# Caveolin-1 co-immunoprecipitation from human XG-21 multiple myeloma cells

Caveolin-1 is a membrane scaffold protein best known for building caveolae at the cell surface. Human plasmablasts and plasma cells instead make a shorter, non-caveolar Cav-1β isoform, which is switched on by the transcription factor XBP1 during plasma cell differentiation. To find its partners, Cav-1 was pulled down with a goat polyclonal antibody from lysates of untreated XG-21 cells, an IL-6-dependent human myeloma line that serves as a plasma cell model. Proteins recovered this way were compared with those from a goat IgG isotype-control pull-down.

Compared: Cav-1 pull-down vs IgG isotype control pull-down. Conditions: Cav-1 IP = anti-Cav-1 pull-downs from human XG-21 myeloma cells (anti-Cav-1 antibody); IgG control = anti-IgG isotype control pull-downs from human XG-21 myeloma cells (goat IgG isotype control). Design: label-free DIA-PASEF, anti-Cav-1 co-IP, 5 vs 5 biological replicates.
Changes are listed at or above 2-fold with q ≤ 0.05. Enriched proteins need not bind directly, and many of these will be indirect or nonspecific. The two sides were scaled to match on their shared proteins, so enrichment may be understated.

Of 682 proteins tested, 196 were enriched.

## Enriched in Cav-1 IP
Gene name,Protein id,Fold,q
CAV1,Q03135,220x,3e-10
STOM,P27105,120x,2e-10
KDSR,Q06136,33x,1e-06
SLC16A1,P53985,23x,2e-07
DDOST,P39656,19x,3e-08
TRIM28,Q13263,15x,1e-06
LAMTOR1,Q6IAA8,15x,3e-05
RPN2,P04844,14x,8e-07
AGPAT5,Q9NUQ2,13x,8e-07
LAMTOR3,Q9UHA4,13x,3e-05
SLC38A5,Q8WUX1,12x,1e-06
VDAC2,P45880,11x,7e-08
VDAC3,Q9Y277,9.1x,1e-07
SLC7A5,Q01650,5.9x,4e-06
MRPS27,Q92552,5.4x,0.0004
MRPS34,P82930,4.8x,0.001
SLC3A2,P08195,4.8x,3e-07
RPS27A,P62979,4.4x,8e-08
HLA-A,P04439,4.2x,2e-05
PTCD3,Q96EY7,4x,0.002
MRPS23,Q9Y3D9,3.8x,0.0003
CD70,P32970,3.8x,0.0001
FLOT2,Q14254,3.7x,5e-06
HLA-B,P01889,3.5x,1e-06
TECR,Q9NZ01,3.5x,9e-05
RTN3,O95197,3.4x,0.0002
BST2,Q10589,3.4x,3e-06
MRPS22,P82650,3.3x,0.0002
MRPS28,Q9Y2Q9,3.3x,0.0002
ATP5MF,P56134,3.3x,0.0007
SLC25A6,P12236,3.2x,2e-05
VWA8,A3KMH1,3.1x,0.002
SLC1A5,Q15758,3.1x,2e-06
KIF5B,P33176,3.1x,0.005
PRKDC,P78527,3.1x,4e-06
FLOT1,O75955,3.1x,1e-05
MCM3,P25205,3.1x,0.0007
SLC25A3,Q00325,3x,2e-05
SEC61B,P60468,2.9x,3e-05
ATP5MK,Q96IX5,2.9x,4e-05
GNAI2,P04899,2.8x,1e-05
MYADM,Q96S97,2.8x,0.003
PDK1,Q15118,2.8x,0.0002
SLC25A10,Q9UBX3,2.7x,0.001
WDHD1,O75717,2.7x,0.002
NDUFA4,O00483,2.6x,0.0005
ATP1A1,P05023,2.5x,0.0009
COMTD1,Q86VU5,2.3x,0.02
CHMP1B,Q7LBR1,2.3x,0.02
SEC61A1,P61619,2.3x,0.002
VPS4A,Q9UN37,2.2x,0.001
PHGDH,O43175,2.2x,2e-05
SLC25A5,P05141,2.2x,2e-05
BSG,P35613,2.2x,0.002
RAB10,P61026,2.2x,1e-05
TUBB,P07437,2.2x,8e-05
GNB1,P62873,2.2x,4e-05
C4A/C4B,P0C0L4,2.1x,0.02
NDUFS2,O75306,2.1x,0.01
SLC25A22,Q9H936,2.1x,0.005
B2M,P61769,2.1x,0.02

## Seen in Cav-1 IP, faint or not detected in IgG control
Gene,Protein id,Replicates detected
NAXE,Q8NCW5,5/5
NAT10,Q9H0A0,5/5
SUN2,Q9UH99,5/5
RFT1,Q96AA3,5/5
MCOLN1,Q9GZU1,5/5
DERL3,Q96Q80,5/5
SURF4,O15260,5/5
DERL1,Q9BUN8,5/5
YIPF3,Q9GZM5,5/5
CAV2,P51636,5/5
ZNF460,Q14592,5/5
RER1,O15258,5/5
SLC35B2,Q8TB61,5/5
NCAPG2,Q86XI2,4/5
STARD3NL,O95772,5/5
CUSTOS,Q96C57,5/5
RABL3,Q5HYI8,5/5
GMNN,O75496,5/5
ALG10/ALG10B,Q5BKT4,5/5
LPCAT3,Q6P1A2,5/5
REEP4,Q9H6H4,5/5
GPR89A/GPR89B,B7ZAQ6,5/5
EI24,O14681,5/5
MTCH2,Q9Y6C9,5/5
DHCR24,Q15392,5/5
SYNE2,Q8WXH0,5/5
VDAC1,P21796,5/5
VKORC1L1,Q8N0U8,4/5
CLPTM1L,Q96KA5,5/5
STT3A,P46977,5/5
YES1,P07947,5/5
TM9SF3,Q9HD45,5/5
NFAT5,O94916,5/5
TAP2,Q03519,5/5
VKORC1,Q9BQB6,5/5
FTL,P02792,5/5
TLCD1,Q96CP7,5/5
FAR1,Q8WVX9,5/5
LAMTOR2,Q9Y2Q5,4/5
DAD1,P61803,5/5
SLC5A6,Q9Y289,5/5
ALG3,Q92685,5/5
MRPS2,Q9Y399,5/5
HACD3,Q9P035,5/5
DHCR7,Q9UBM7,5/5
FLII,Q13045,5/5
SRD5A3,Q9H8P0,5/5
MT-ND4,P03905,5/5
CIT,O14578,5/5
AUP1,Q9Y679,5/5
LRRFIP1,Q32MZ4,5/5
SLC38A1,Q9H2H9,5/5
SYNE1,Q8NF91,5/5
SYNE3,Q6ZMZ3,5/5
MAGT1,Q9H0U3,4/5
HACD2,Q6Y1H2,5/5
RNF149,Q8NC42,5/5
MRPS16,Q9Y3D3,5/5
SSR3,Q9UNL2,5/5
MRPS25,P82663,4/5
SPCS2,Q15005,5/5
STOML1,Q9UBI4,5/5
SLC27A4,Q6P1M0,5/5
TMEM147,Q9BVK8,5/5
SLC25A17,O43808,5/5
TMEM165,Q9HC07,5/5
RAD54L2,Q9Y4B4,5/5
MFSD1,Q9H3U5,5/5
TM7SF3,Q9NS93,5/5
CDT1,Q9H211,5/5
SIGMAR1,Q99720,5/5
LDLRAP1,Q5SW96,5/5
MLEC,Q14165,4/5
THEM6,Q8WUY1,5/5
GALNT2,Q10471,5/5
MRPS5,P82675,5/5
CHP1,Q99653,5/5
SUN1,O94901,5/5
MRPS12,O15235,5/5
VMP1,Q96GC9,5/5
DAP3,P51398,5/5
ALG8,Q9BVK2,5/5
CENPB,P07199,5/5
MRPS7,Q9Y2R9,5/5
RSAD1,Q9HA92,5/5
YIPF4,Q9BSR8,4/5
TM9SF2,Q99805,5/5
GPR155,Q7Z3F1,4/5
CNOT4,O95628,4/5
SNAP23,O00161,5/5
MRPS31,Q92665,5/5
MRPS9,P82933,5/5
MGAT2,Q10469,5/5
TCIRG1,Q13488,4/5
ABCC1,P33527,5/5
GLB1L2,Q8IW92,5/5
TMCO1,Q9UM00,4/5
GPAT4,Q86UL3,5/5
TAP1,Q03518,4/5
MRPS15,P82914,4/5
STEAP1,Q9UHE8,5/5
SLC35E1,Q96K37,5/5
SLC35B4,Q969S0,4/5
SLC43A3,Q8NBI5,5/5
NRAS,P01111,5/5
SLC43A1,O75387,5/5
CANX,P27824,4/5
SLC16A10,Q8TF71,5/5
MRPS26,Q9BYN8,5/5
SLC7A1,P30825,5/5
GNAI3,P08754,5/5
MAN1A1,P33908,5/5
TMEM120A,Q9BXJ8,4/5
CYB5B,O43169,5/5
TFAM,Q00059,4/5
SCAMP3,O14828,5/5
ALOX5AP,P20292,4/5
MACO1,Q8N5G2,4/5
STEAP3,Q658P3,5/5
KIAA2013,Q8IYS2,5/5
SLC38A2,Q96QD8,4/5
MRPS24,Q96EL2,4/5
MT-ND1,P03886,4/5
CPVL,Q9H3G5,5/5
ABCG1,P45844,4/5
MFGE8,Q08431,5/5
SEC11C,Q9BY50,4/5
ATP6V1B2,P21281,5/5
PSME2,Q9UL46,5/5
TIMM50,Q3ZCQ8,5/5
CARS1,P49589,5/5
GIMAP2,Q9UG22,4/5
TUBB6,Q9BUF5,5/5
SEC61G,P60059,5/5
CXCR4,P61073,5/5

Besides the bait and its partner caveolin-2, the enriched proteins include the raft-associated stomatin and flotillin-2, as well as the Ragulator subunits LAMTOR1 and LAMTOR3 and the SLC7A5–SLC3A2 amino acid transporter, which are linked to lysosomal nutrient sensing by mTORC1. Many others are ER proteins, such as the oligosaccharyltransferase subunits DDOST and RPN2 and the derlins DERL1 and DERL3. Co-immunoprecipitation does not distinguish direct binding from co-purification in shared membranes, and nuclear proteins such as TRIM28 may reflect nonspecific or cross-reactive capture.